Triton X-100-solubilised membrane proteins of Haloferax mediterranei grown anaerobically on nitrate [1-463 of 926]

The haloarchaeon Haloferax mediterranei was grown without oxygen, using nitrate as the terminal electron acceptor, so that it expressed its denitrification pathway: nitrate reductase (NarG), nitrite reductase (NirK), nitric oxide reductase (Nor) and nitrous oxide reductase (NosZ), which together reduce nitrate to dinitrogen gas. The insoluble membrane fraction from sonicated cells was solubilised into Triton X-100 micelles. These micelles were then partly purified by two anion-exchange chromatography steps, guided by nitrate reductase activity. This list combines the crude micelle extract with the chromatography fractions.

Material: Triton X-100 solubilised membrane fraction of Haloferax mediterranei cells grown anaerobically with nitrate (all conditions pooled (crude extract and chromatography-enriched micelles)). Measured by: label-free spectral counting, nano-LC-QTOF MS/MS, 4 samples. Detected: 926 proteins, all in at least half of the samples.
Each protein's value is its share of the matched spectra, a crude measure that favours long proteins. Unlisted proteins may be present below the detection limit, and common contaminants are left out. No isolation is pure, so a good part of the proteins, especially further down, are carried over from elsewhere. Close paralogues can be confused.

NADH dehydrogenase, subunit CD (Ubiquinone) (nuoCD): 1.3%; Phosphoesterase (hflC): 1%; A-type ATP synthase subunit A (atpA): 1%; succinate dehydrogenase (sdhA): 0.94%; ABC transporter substrate-binding protein (dppA): 0.93%; Dipeptide/oligopeptide/nickel ABC transporter periplasmic substrate-binding protein (C439_05115): 0.92%; ABC transporter (HFX_1477): 0.89%; Extracellular solute-binding protein (rbsB-2): 0.89%; Nitrous-oxide reductase (nosZ): 0.86%; PHA granule-associated protein PhaP (phaP): 0.82%; Poly(3-hydroxyalkanoate) polymerase subunit PhaE (phaE): 0.82%; Poly(3-hydroxyalkanoate) polymerase subunit PhaC (phaC): 0.79%; A-type ATP synthase subunit C (atpC): 0.78%; A-type ATP synthase subunit B (atpB): 0.74%; A-type ATP synthase subunit I (atpI): 0.7%; Serine protease (HFX_6076): 0.67%; Thermosome, beta subunit (thsB): 0.67%; Respiratory nitrate reductase subunit alpha (narG): 0.6%; HEAT repeat domain-containing protein (HFX_1018): 0.57%; Succinate dehydrogenase (sdhB): 0.56%.
Thermosome, alpha subunit (thsA): 0.55%; AAA family ATPase (aaa): 0.53%; Elongation factor 2 (tef2): 0.53%; Abhydrolase domain-containing 18 (HFX_1776): 0.52%; Thermosome subunit (E6P09_06720): 0.51%; A-type ATP synthase subunit E (atpE): 0.5%; ABC-type iron(III) transport system,substrate-binding protein (sfuA): 0.49%; Elongation factor 1-alpha (tef1A): 0.48%; ATP synthase subunit H (atpH): 0.47%; A-type ATP synthase subunit D (atpD): 0.46%; 4Fe-4S dicluster domain-containing protein (hdrD): 0.45%; DUF2267 domain-containing protein (HFX_1777): 0.43%; Catalase-peroxidase (perA): 0.42%; proline dehydrogenase (yusM): 0.42%; ABC transporter substrate-binding protein (BM92_18060): 0.41%; C4-dicarboxylate ABC transporter substrate-binding protein (imp): 0.4%; Cytochrome Fbr (hcpG): 0.4%; Aldehyde dehydrogenase (putA): 0.4%; MBL fold metallo-hydrolase (C439_02602): 0.39%; CBS domain-containing protein (cbs): 0.39%.
Dimethylsulfoxide reductase (dmsA): 0.39%, detected in 3 of 4; Enoyl-CoA hydratase (maoC): 0.38%; NAD-dependent epimerase/dehydratase family protein (kefC): 0.37%; Phage-shock protein (pspA): 0.37%; Oxidoreductase (I3R3T8): 0.37%; Nucleotide pyrophosphatase (HFX_0702): 0.37%; Cytochrome B (norB): 0.36%; NADH dehydrogenase (nuoB): 0.36%; Flavin-dependent dehydrogenase (ydiS): 0.36%; Fe3+-hydroxamate ABC transporter substrate-binding protein (HFX_1529): 0.35%; Aconitate hydratase (acnA): 0.35%; Gas vesicle protein C (gvpC): 0.35%; Electron transfer flavoprotein alpha subunit (etfA1): 0.34%; 2-oxo acid dehydrogenase subunit E2 (pdhC): 0.34%; Chaperone protein DnaK (dnaK): 0.34%; Carbohydrate ABC transporter substrate-binding protein (HFX_2896): 0.34%; 2-methylcitrate dehydratase (prpD): 0.33%; 2-oxoglutarate synthase subunit KorA (porA): 0.33%; Nucleotide pyrophosphatase (HFX_1590): 0.33%; NAD(P)/FAD-dependent oxidoreductase (ndh): 0.32%.
Branched-chain-amino-acid aminotransferase (ilvE2): 0.32%; Methyltransferase domain-containing protein (C439_06805): 0.31%; Halocyanin (hcp5): 0.31%; CBS domain-containing protein (HFX_0255): 0.31%; AAA family ATPase (spoVK): 0.3%; ABC transporter ATP-binding protein (dppF1): 0.3%; Uncharacterized protein (HFX_1679): 0.3%; Small ribosomal subunit protein uS4 (rpsD): 0.3%; Uncharacterized protein (HFX_5081): 0.3%; Large ribosomal subunit protein uL10 (rplJ): 0.3%; dolichyl-phosphooligosaccharide-protein glycotransferase (stt3): 0.29%, detected in 3 of 4; Phosphonate ABC transporter, periplasmic phosphonate-binding protein (phnD1): 0.29%; Gluconate dehydratase (gnaD): 0.29%; Phosphonate ABC transporter ATP-binding protein (phnC2): 0.28%; Large ribosomal subunit protein uL1 (rpl1P): 0.28%; ABC transporter substrate-binding protein (BM92_19575): 0.28%; Poly(3-hydroxyalkanoate) granule-associated 12 kDa protein (gap12): 0.28%; Isocitrate dehydrogenase (NADP(+)) (icd): 0.28%; Glutamine synthetase 3 (glnA3): 0.28%; ABC transporter substrate-binding protein (oppA): 0.28%.
Hemerythrin HHE cation binding region (HFX_5144): 0.27%, detected in 3 of 4; Arginine--tRNA ligase (argS): 0.27%; Tat pathway signal protein (HFX_1249): 0.27%; PGF-CTERM sorting domain-containing protein (HFX_2459): 0.27%, detected in 3 of 4; Small ribosomal subunit protein eS1 (rps3AR): 0.27%; Respiratory nitrate reductase subunit beta (narH): 0.27%; Uncharacterized protein (HFX_2220): 0.26%; Inosine-5'-monophosphate dehydrogenase (guaB): 0.26%; Small ribosomal subunit protein uS3 (rps3P): 0.26%; 2-oxoisovalerate dehydrogenase (pdhB1): 0.26%; DUF4872 domain-containing protein (HFX_6060): 0.26%, detected in 3 of 4; Complex I NDUFA9 subunit family protein (HFX_2262): 0.26%; Large ribosomal subunit protein uL3 (rplC): 0.26%, detected in 3 of 4; Phosphate ABC transporter ATP-binding protein (pstB1): 0.25%; Small ribosomal subunit protein eS19 (rps19R): 0.25%; Signal transduction protein with CBS domains (cbs_3): 0.25%, detected in 3 of 4; 2-oxoglutarate synthase subunit KorA (korA): 0.25%; Alpha/beta hydrolase (hydD): 0.25%; Phosphodiesterase (HFX_1589): 0.25%; Small ribosomal subunit protein uS2 (rps2P): 0.25%.
Inorganic pyrophosphatase (ppa): 0.25%; Glycerol kinase (glpK): 0.25%; Type I phosphodiesterase/nucleotide pyrophosphatase (HFX_1586): 0.25%; Molybdate transport protein (HFX_1982): 0.24%; ABC-type D-xylose/L-arabinose transporter (malK): 0.24%; Aldehyde dehydrogenase (gabD2): 0.24%; Nickel import system ATP-binding protein NikD (BM92_06240): 0.24%, detected in 3 of 4; Small ribosomal subunit protein eS4 (rps4E): 0.24%; Glycosyl transferase (HFX_1581): 0.24%, detected in 3 of 4; Lipoprotein (HFX_0491): 0.24%; Sulfatase (yidJ): 0.23%; Small ribosomal subunit protein uS7 (rps7): 0.23%; Uncharacterized protein (HFX_5226): 0.23%; ABC transporter substrate-binding protein (HFX_1687): 0.23%; Phosphate ABC transporter periplasmic substrate-binding protein (pstS2): 0.22%; Sulfatase N-terminal domain-containing protein (C439_12554): 0.22%, detected in 3 of 4; Zinc metalloprotease (C439_09015): 0.22%; Saccharopine dehydrogenase (HFX_6053): 0.22%; Small ribosomal subunit protein uS5 (I3R7N9): 0.21%; 3-ketoacyl-ACP reductase (phaB2): 0.21%.
Proteasome subunit alpha (psmA): 0.21%; Fe3+-hydroxamate ABC transporter substrate-binding protein (HFX_2088): 0.21%; Succinate--CoA ligase (sucD): 0.21%, detected in 3 of 4; Aspartate--tRNA(Asp/Asn) ligase (aspS): 0.21%; Propionyl-CoA carboxylase, biotin carboxylase and biotin-carboxyl carrier subunit (pccA): 0.21%; Uncharacterized protein (HFX_0661): 0.2%; ABC transporter ATP-binding protein (ccmA): 0.2%; Lipoprotein (HFX_1766): 0.2%; Citrate synthase (citZ): 0.2%; Uncharacterized protein (HFX_2807): 0.2%; Tryptophanase (tnaA): 0.2%; Large ribosomal subunit protein eL32 (rpl32): 0.2%, detected in 3 of 4; DUF106 domain-containing protein (HFX_2509): 0.2%; Uncharacterized protein (I3RBE3): 0.2%; DsbA family protein (dsbG): 0.2%; Arsenic ABC transporter ATPase (arsA): 0.2%; Transcriptional regulator GfcR (pyrE): 0.2%; 1,2-phenylacetyl-CoA epoxidase subunit A (paaA): 0.2%; Transcriptional regulator (HFX_1141): 0.19%; Dihydrolipoyl dehydrogenase (pdhD): 0.19%.
Gas vesicle protein A (gvpA): 0.19%; Small ribosomal subunit protein uS19 (rps19): 0.19%; Protein translocase subunit SecY (secY): 0.19%; PGF-CTERM sorting domain-containing protein (HFX_2555): 0.19%; 3-oxoacyl-ACP reductase (fabG3): 0.19%; Aminotransferase (avtA): 0.19%; 4Fe-4S dicluster domain-containing protein (hmoA): 0.19%, detected in 3 of 4; Proteasome subunit beta (psmB): 0.18%; Protein-export membrane protein SecD (secD): 0.18%, detected in 3 of 4; Large ribosomal subunit protein uL30 (rpl30P): 0.18%; Small ribosomal subunit protein uS8 (rps8P): 0.18%; Amino acid-binding protein (A0A059TWW0): 0.18%, detected in 3 of 4; P-type Cu(+) transporter (zntA1): 0.18%; Large ribosomal subunit protein uL2 (rpl2P): 0.18%, detected in 3 of 4; Large ribosomal subunit protein eL15 (rpl15A): 0.18%; Phosphoenolpyruvate synthase (pps1): 0.18%; Gas vesicle protein H (gvpH): 0.18%; Metal-dependent carboxypeptidase (HFX_0384): 0.18%; 3-hydroxyacyl-CoA dehydrogenase (hbd1): 0.18%; Aldehyde reductase (yafB): 0.18%.
Ribonuclease J (rnj): 0.18%; DNA-directed RNA polymerase subunit Rpo1N (rpoA'): 0.17%; SDR family oxidoreductase (yusZ4): 0.17%; (4Fe-4S)-binding protein (nuoI): 0.17%; ABC transporter substrate-binding protein (HFX_1692): 0.17%; C4-dicarboxylate ABC transporter permease (HFX_2976): 0.17%; Succinate--CoA ligase (sucC): 0.17%; Glycine dehydrogenase (gcvP1): 0.17%; Large ribosomal subunit protein uL4 (rpl4LP): 0.17%, detected in 2 of 4; Phosphosulfolactate synthase (HFX_5167): 0.17%; Iron transporter (C439_18213): 0.17%; Uncharacterized protein (HFX_0293): 0.17%; RNA-associated protein (HFX_1422): 0.17%, detected in 3 of 4; Signal peptidase (sec11): 0.17%, detected in 3 of 4; Large ribosomal subunit protein uL15 (rplO): 0.17%; Anthranilate phosphoribosyltransferase (trpD): 0.16%; ABC transporter substrate-binding protein (BM92_12990): 0.16%; Nucleoside diphosphate kinase (ndk): 0.16%; Nodulation protein (cysH): 0.16%; DNA-binding protein (HFX_2883): 0.16%.
Nickel import system ATP-binding protein NikD (oppD2): 0.16%; NADH dehydrogenase, subunit M (Ubiquinone) (nuoM): 0.16%; Uncharacterized protein (HFX_1950): 0.16%, detected in 3 of 4; Zinc-dependent metalloprotease (HFX_2780): 0.16%; Photosynthetic protein synthase I (HFX_1248): 0.16%; Archaeal Lon protease (lonB): 0.16%; ABC-type D-xylose/L-arabinose transporter (ugpC3): 0.16%; Enolase (eno): 0.16%; Alkylhydroperoxidase (HFX_1239): 0.16%; Phosphate-specific transport system accessory protein PhoU (phoU2): 0.16%; Phenylacetate-CoA oxygenase subunit PaaI (paaC): 0.16%; Acetyl-CoA acetyltransferase (yqeF): 0.16%; Acetyl transferase (hat-1): 0.16%, detected in 3 of 4; Ca2+-transporting ATPase (BM92_04550): 0.15%; Phosphoglucomutase (pmm): 0.15%; B(O/a)3-type cytochrome-c oxidase subunit 1 (cbaA): 0.15%; NADH dehydrogenase (nuoH): 0.15%; Cytochrome C oxidase subunit II (cbaB): 0.15%; Mechanosensitive ion channel family protein (BM92_12150): 0.15%; Aldo/keto reductase (HFX_1006): 0.15%.
Small ribosomal subunit protein uS15 (rps15P): 0.15%, detected in 3 of 4; Large ribosomal subunit protein uL11 (rplK): 0.15%; Glutamate-1-semialdehyde 2,1-aminomutase (hemL): 0.15%; 4-aminobutyrate aminotransferase (gabT): 0.15%; Sulfurtransferase (C439_10270): 0.15%; Ribulose bisphosphate carboxylase (rbcL): 0.15%; Large ribosomal subunit protein uL5 (rpl5): 0.15%; Leucine--tRNA ligase (leuS): 0.15%, detected in 3 of 4; Small ribosomal subunit protein eS24 (rps24E): 0.14%, detected in 3 of 4; HTH domain-containing protein (HFX_1636): 0.14%; CBS domain-containing protein (HFX_0995): 0.14%; Signal peptide peptidase SppA (sppA): 0.14%; Adenylosuccinate synthetase (purA): 0.14%; Copper-binding plastocyanin like protein (pcy): 0.14%, detected in 3 of 4; Serine protease (spi): 0.14%; Stress response protein (usp): 0.14%; 2-ketoglutarate ferredoxin oxidoreductase subunit beta (porB): 0.14%; D-lactate dehydrogenase (cytochrome) (glcD): 0.14%, detected in 3 of 4; Cytochrome B (petA): 0.14%; glutaryl-CoA dehydrogenase (ETF) (acd_1): 0.14%.
Heme-binding protein (HFX_1953): 0.14%; Uncharacterized protein (HFX_2772): 0.14%; DNA-directed RNA polymerase (rpoB''): 0.14%, detected in 3 of 4; Hydrolase (HFX_2561): 0.13%; A24 family peptidase (pppA): 0.13%; Uracil phosphoribosyltransferase (upp): 0.13%; Patatin (rssA): 0.13%, detected in 3 of 4; Ferredoxin:NAD+ oxidoreductase (hcaD): 0.13%; High potential iron-sulfur proteins family profile domain-containing protein (HFX_6278): 0.13%; Propionyl-CoA carboxylase, carboxyltransferase subunit (pccB): 0.13%; Probable histidine ammonia-lyase (hutH): 0.13%; Electron transfer flavoprotein beta subunit (etfB2): 0.13%; Dihydroxyacetone kinase (dhaK): 0.13%; Amino acid transporter (gltP): 0.13%; Large ribosomal subunit protein uL24 (rpl24P): 0.13%; DNA polymerase III subunit beta (dps): 0.13%; Large ribosomal subunit protein uL13 (rpl13P): 0.13%, detected in 3 of 4; Small ribosomal subunit protein uS13 (rps13P): 0.13%; Helix-hairpin-helix domain-containing protein (HFX_0671): 0.13%; TATA-box-binding protein (tbp3): 0.13%.
Endoglucanase (frvX): 0.13%; DUF8173 domain-containing protein (HFX_1243): 0.13%; DNA-directed RNA polymerase subunit Rpo1C (rpoA''): 0.13%; Probable respiratory nitrate reductase subunit cytochrome b-561 (narC): 0.13%; Uncharacterized protein (HFX_0697): 0.13%; ABC transporter permease (oppC): 0.13%; NAD-dependent epimerase/dehydratase family protein (nolA_2): 0.13%; Aconitate hydratase (citB): 0.13%; Uncharacterized protein (HFX_2086): 0.13%, detected in 3 of 4; Glucose 1-dehydrogenase (ywfD1): 0.12%, detected in 3 of 4; Malate dehydrogenase (mdhA): 0.12%; DUF4399 domain-containing protein (HFX_1494): 0.12%, detected in 3 of 4; Isoleucine--tRNA ligase (ileS): 0.12%; Glutamate dehydrogenase (gdhA1): 0.12%; ABC transporter ATP-binding protein (abc31A): 0.12%; GMP synthase [glutamine-hydrolyzing] subunit B (guaA): 0.12%; Sialidase-1 (HFX_2800): 0.12%; Large ribosomal subunit protein uL14 (rpl14P): 0.12%, detected in 3 of 4; Bifunctional protein GlmU (C439_12519): 0.12%; Anion-transporting ATPase (tpa06): 0.12%.
Pyridoxal 5'-phosphate synthase subunit PdxS (snz1): 0.12%, detected in 3 of 4; Cation-transporting ATPase (tpa04): 0.12%; acetate--CoA ligase (ADP-forming) (HFX_0998): 0.12%; Uncharacterized protein (HFX_1054): 0.12%, detected in 3 of 4; RecJ like exonuclease (HFX_1016): 0.12%; Large ribosomal subunit protein uL6 (rplF): 0.12%, detected in 3 of 4; Molybdenum cofactor biosynthesis protein MoaA (moeA2): 0.12%, detected in 3 of 4; PurK operon protein / membrane-bound mannosyltransferase (HFX_0973): 0.12%, detected in 3 of 4; ABC transporter ATP-binding protein (abcA): 0.12%; ABC transporter ATP-binding protein (rbsA): 0.12%; Small ribosomal subunit protein eS6 (rps6E): 0.12%; Cobyrinic acid ac-diamide synthase (pta): 0.12%; Magnesium chelatase (HFX_1268): 0.12%; ABC-type glutamine/glutamate/polar amino acids transport system, ATP-binding protein (glnQ): 0.11%; Cytochrome B (petD): 0.11%; Large ribosomal subunit protein uL22 (rpl22P): 0.11%; Large ribosomal subunit protein eL18 (rpl18A): 0.11%, detected in 2 of 4; Transcriptional regulator (HFX_2853): 0.11%; Methyltransferase domain-containing protein (menG): 0.11%; Small ribosomal subunit protein uS11 (rps11P): 0.11%, detected in 3 of 4.
Thioredoxin (trxA): 0.11%; Sulfite exporter TauE/SafE family protein (HFX_0940): 0.11%; enoyl-CoA hydratase (fadB): 0.11%; Small ribosomal subunit protein uS17 (rpsQ): 0.11%, detected in 3 of 4; Uncharacterized protein (HFX_1292): 0.11%; Serine hydroxymethyltransferase (glyA): 0.11%; Transcriptional regulator (HFX_1482): 0.11%, detected in 3 of 4; Ribose 1,5-bisphosphate isomerase (HFX_0963): 0.11%, detected in 3 of 4; Glutamate--tRNA ligase (gltX): 0.11%, detected in 3 of 4; glycine dehydrogenase (aminomethyl-transferring) (gcvP): 0.11%, detected in 3 of 4; DUF4013 domain-containing protein (HFX_2876): 0.11%; Uncharacterized protein (HFX_0482): 0.11%; peptidylprolyl isomerase (ppiB): 0.11%; Peptide chain release factor subunit 1 (erf1): 0.11%; Actinobacteria/chloroflexi VLRF1 release factor domain-containing protein (HFX_2662): 0.11%, detected in 3 of 4; S-adenosylmethionine synthase (mat): 0.11%; Deoxyribonuclease (HFX_0728): 0.11%; Endoglucanase (celM): 0.1%, detected in 3 of 4; HTH iclR-type domain-containing protein (HFX_0292): 0.1%; Acyl-CoA synthetase (faa1): 0.1%, detected in 3 of 4.
Membrane-associated Zn-dependent protease (HFX_1952): 0.1%, detected in 3 of 4; Tubulin-like protein CetZ (cetZ): 0.1%, detected in 3 of 4; Aldehyde dehydrogenase (aldY5): 0.1%; AIM24 family protein (HFX_1448): 0.1%; ABC-type branched-chain amino acid transport systems, substrate-binding protein (livJ): 0.1%; Universal stress protein (uspA): 0.1%; Preprotein translocase subunit TatC (tatC2): 0.1%; Glycosyl transferase (gtl): 0.1%; ABC transporter ATP-binding protein (nosF-1): 0.1%, detected in 3 of 4; Uncharacterized protein (BM92_12045): 0.1%; 1,4-dihydroxy-2-naphthoyl-CoA synthase (menB): 0.1%; Amphi-Trp domain-containing protein (HFX_1684): 0.1%; Fumarate hydratase class II (fumC): 0.1%, detected in 3 of 4; Acylaminoacyl-peptidase (yuxL): 0.1%; Methionine aminopeptidase (map): 0.098%; Uncharacterized protein (HFX_2180): 0.098%, detected in 3 of 4; DNA-directed RNA polymerase subunit Rpo4 (rpoF): 0.098%; acetate--CoA ligase (acs): 0.097%; ATPase AAA (moxR4): 0.095%; Cyclase (HFX_1804): 0.095%.
Small ribosomal subunit protein uS10 (rps10P): 0.095%; Cystathionine gamma-synthase (metB2): 0.094%; Acyl-CoA synthetase (BM92_11500): 0.094%; Poly(3-hydroxyalkanoate) polymerase subunit PhaC (phaC1): 0.094%; Cytochrome B6 (petB): 0.093%, detected in 3 of 4; Uncharacterized protein (HFX_0813): 0.092%, detected in 3 of 4; Uncharacterized protein (HFX_2289): 0.092%; Quinoprotein glucose dehydrogenase (qgd): 0.091%; Prefoldin subunit beta (pfdB): 0.091%, detected in 3 of 4; Universal stress protein (usp26): 0.09%, detected in 3 of 4; ABC transporter permease protein (malFG-5): 0.09%; Amidohydrolase (abgB): 0.09%; Ester cyclase (HFX_2752): 0.089%; Gas vesicle protein F (gvpF): 0.089%; Hsp20 type chaperone (hsp20): 0.089%; Large ribosomal subunit protein eL19 (rpl19A): 0.089%, detected in 3 of 4; Chlor_Arch_YYY domain-containing protein (HFX_0662): 0.088%, detected in 3 of 4; Heat-shock protein Hsp20 (hsp20_2): 0.088%; Dihydroorotate dehydrogenase (quinone) (pyrD): 0.088%, detected in 3 of 4; DUF4352 domain-containing protein (HFX_0588): 0.087%, detected in 3 of 4.
Actin-like protein N-terminal domain-containing protein (HFX_2114): 0.087%; GTP-binding protein (gbp3): 0.087%, detected in 3 of 4; DUF7973 domain-containing protein (HFX_1603): 0.086%; Diphosphomevalonate decarboxylase (dmd): 0.086%; 2-oxo acid dehydrogenase (pdhA1): 0.085%; Enolase (HFX_2343): 0.085%, detected in 3 of 4; NAD(P)/FAD-dependent oxidoreductase (BM92_09930): 0.085%, detected in 3 of 4; Glutamyl-tRNA(Gln) amidotransferase subunit E (gatE): 0.085%; DNA polymerase sliding clamp (dnaN): 0.083%; AP-endonuclease/AP-lyase / DNA-(Apurinic or apyrimidinic site) lyase (HFX_2720): 0.083%; Cation efflux protein (cat): 0.083%; Uncharacterized protein (HFX_0970): 0.083%; Adenosylhomocysteinase (sam1): 0.082%; Adenosine deaminase (HFX_2758): 0.082%; ATPase involved in flagella biogenesis (HFX_0016): 0.082%; Permease (HFX_2117): 0.081%; ATPase P (zntA): 0.081%, detected in 3 of 4; Oxidoreductase (yccK): 0.081%; Large ribosomal subunit protein eL31 (rpl31R): 0.08%, detected in 3 of 4; Small ribosomal subunit protein uS9 (rps9P): 0.08%, detected in 3 of 4.
SpoOM family protein (HFX_5285): 0.079%; Phosphonate ABC transporter permease (phnD2): 0.079%, detected in 3 of 4; D-3-phosphoglycerate dehydrogenase (serA): 0.079%, detected in 3 of 4; Hydroxymethylglutaryl-CoA synthase (mvaB): 0.079%; Large ribosomal subunit protein uL18 (rpl18): 0.079%; Putative archaetidylserine decarboxylase proenzyme (psd): 0.078%; 30S ribosomal protein S6--L-glutamate ligase (HFX_2828): 0.078%, detected in 3 of 4; Sec-independent protein translocase protein TatA (tatA): 0.078%; ATP:cob(I)alamin adenosyltransferase (HFX_2398): 0.078%; Electron transfer flavoprotein alpha-subunit (etfA): 0.078%; Copper-containing nitrite reductase (sufI): 0.077%, detected in 3 of 4; Electron transfer flavoprotein beta subunit (etfB): 0.076%; DUF3179 domain-containing protein (C439_02117): 0.076%, detected in 3 of 4; Probable urocanate hydratase (hutU): 0.075%, detected in 3 of 4; Oxidoreductase (HFX_2703): 0.075%; carbonic anhydrase (cynT): 0.075%; Superoxide dismutase (BM92_16000): 0.075%; RNB domain-containing ribonuclease (vacB): 0.074%, detected in 3 of 4; UPF0212 protein HFX_1622 (HFX_1622): 0.074%; DNA-binding protein (HFX_0632): 0.074%.
(4Fe-4S)-binding protein (HFX_1784): 0.074%, detected in 3 of 4; Carbohydrate ABC transporter permease (malFG-4): 0.074%; Uncharacterized protein (HFX_1000): 0.073%; Uncharacterized protein (HFX_1138): 0.072%, detected in 3 of 4; Amino acid permease (cat2): 0.072%, detected in 3 of 4; Protease HtpX homolog (htpX1): 0.072%, detected in 3 of 4; Uncharacterized protein (HFX_6074): 0.072%, detected in 3 of 4; Bifunctional malic enzyme oxidoreductase/phosphotransacetylase (mdh): 0.072%, detected in 3 of 4; Trm112 family protein (HFX_1139): 0.072%; Halocyanin (petE): 0.072%; Amphi-Trp domain-containing protein (HFX_2334): 0.072%; ABC-type glutamine/glutamate/polar amino acids transport system, permease protein (glnP): 0.071%; Membrane protein (HFX_1269): 0.071%, detected in 3 of 4; Translation initiation factor 6 (eif6): 0.071%, detected in 3 of 4; Acyl-CoA carboxylase subunit beta (HFX_1513): 0.071%, detected in 3 of 4; CBS domain-containing protein (HFX_0056): 0.071%, detected in 3 of 4; Uncharacterized protein (HFX_2352): 0.071%, detected in 3 of 4; Large ribosomal subunit protein eL8 (rpl7AE): 0.071%, detected in 3 of 4; MarR family transcriptional regulator (cinR): 0.071%; DJ-1/PfpI family protein (pfpI): 0.071%.
D-beta-hydroxybutyrate dehydrogenase (bdhA): 0.071%; DUF373 family protein (HFX_0288): 0.071%; Small ribosomal subunit protein uS12 (rps12): 0.071%, detected in 2 of 4; Translation initiation factor 2 subunit gamma (eif2G): 0.07%; Cell division protein FtsZ (ftsZ): 0.069%, detected in 3 of 4; Universal stress protein (C439_11218): 0.069%; Peptidyl-prolyl cis-trans isomerase (I3R5C0): 0.069%, detected in 3 of 4; 2-amino-3,7-dideoxy-D-threo-hept-6-ulosonate synthase (fbaB): 0.068%; Methionine--tRNA ligase (metG): 0.066%, detected in 3 of 4; HGPRTase-like protein (apt2): 0.066%; NADH dehydrogenase, subunit N (Ubiquinone) (nuoN): 0.066%; Twin-arginine translocation signal domain-containing protein (E6P09_18190): 0.065%, detected in 3 of 4; ABC transporter ATP-binding protein (mdlB): 0.065%, detected in 3 of 4; Universal stress protein (usp1): 0.065%; Oxidoreductase (mviM): 0.065%, detected in 3 of 4; N-acetyltransferase (E6P09_15510): 0.065%, detected in 3 of 4; Cyclase/dehydrase (HFX_0187): 0.065%; Cytoplasmic chaperone TorD family protein (torD): 0.065%, detected in 2 of 4; Aminopeptidase (pepB5): 0.064%, detected in 3 of 4; Right-handed parallel beta-helix repeat-containing protein (HFX_6067): 0.064%.
Circadian regulator (kaiC1): 0.064%; cytochrome-c oxidase (coxB): 0.064%, detected in 3 of 4; Large ribosomal subunit protein uL29 (rpmC): 0.063%, detected in 3 of 4; Na+/H+ antiporter (nhaC1): 0.063%; Alpha/beta hydrolase (HFX_1650): 0.063%, detected in 3 of 4; Uncharacterized protein (HFX_6118): 0.063%; Iron transporter (HFX_5040): 0.063%, detected in 3 of 4; Putative respiratory nitrate reductase heme subunit ORF7 (HFX_5102): 0.063%, detected in 3 of 4; CoA-binding protein (HFX_1503): 0.062%, detected in 3 of 4; DUF302 domain-containing protein (HFX_0694): 0.062%; isopentenyl-diphosphate Delta-isomerase (idi): 0.062%, detected in 3 of 4; ABC transporter substrate-binding protein (tppA): 0.062%; Dihydroorotase (pyrC): 0.062%, detected in 3 of 4; Putative pterin-4-alpha-carbinolamine dehydratase (phhB): 0.062%, detected in 3 of 4; PacF protein (pacF): 0.062%; Universal stress protein (usp22): 0.062%; Ribonuclease BN-like protein (rbnBN1): 0.062%; D-2-hydroxyacid dehydrogenase (ddh): 0.061%, detected in 2 of 4; Histidinol phosphatase (HFX_1048): 0.061%; A-type ATP synthase subunit F (atpF): 0.061%.
Aminopeptidase (pepB): 0.061%; Phosphoglucomutase/phosphomannomutase (pmm_1): 0.06%, detected in 3 of 4; Glycine-rich protein (HFX_1182): 0.059%; Dolichyl-phosphate-mannose-protein mannosyltransferase (HFX_1543): 0.059%, detected in 3 of 4; Adenylate kinase (adk): 0.059%; CBS domain-containing protein (HFX_5231): 0.059%, detected in 3 of 4; histidine kinase (oye2): 0.058%, detected in 3 of 4; Transcription termination factor FttA (epf2): 0.058%, detected in 3 of 4; Cytochrome c oxidase subunit I (coxA): 0.057%; LLM class flavin-dependent oxidoreductase (HFX_6363): 0.057%; Serine--tRNA ligase (serS): 0.057%, detected in 2 of 4; Large ribosomal subunit protein uL23 (rplW): 0.057%, detected in 2 of 4; Small ribosomal subunit protein eS28 (rps28E): 0.057%, detected in 2 of 4; Large ribosomal subunit protein eL24 (rpl24A): 0.056%, detected in 2 of 4; DUF7998 domain-containing protein (HFX_2182): 0.056%, detected in 3 of 4; NAD-dependent epimerase/dehydratase family protein (galE): 0.056%, detected in 3 of 4; UPF0145 protein HFX_1454 (HFX_1454): 0.056%, detected in 3 of 4; ABC-type transport system involved in Fe-S cluster assembly, permease protein I (sufB): 0.056%, detected in 3 of 4; DNA repair and recombination protein RadA (recA): 0.056%, detected in 3 of 4; Transporter (HFX_6293): 0.056%, detected in 3 of 4.
ABC transporter ATP-binding protein (abc12A): 0.055%, detected in 3 of 4; Cystathionine gamma-synthase (metC): 0.055%; Dodecin (ddeA): 0.055%.

Respiratory and energy-conserving membrane complexes rank near the top, including NADH dehydrogenase subunits, succinate dehydrogenase and most subunits of the archaeal A-type ATP synthase, together with many substrate-binding proteins of ABC transporters. Nitrous oxide reductase and the nitrate reductase alpha subunit are among the highest-ranked proteins, and the polyhydroxyalkanoate granule proteins PhaP, PhaE and PhaC also appear, probably because the insoluble granules pellet with membranes. The pool includes fractions enriched for nitrate reductase activity, so relative levels do not match an untreated membrane preparation, and cytoplasmic proteins such as thermosome subunits and elongation factors show some carryover.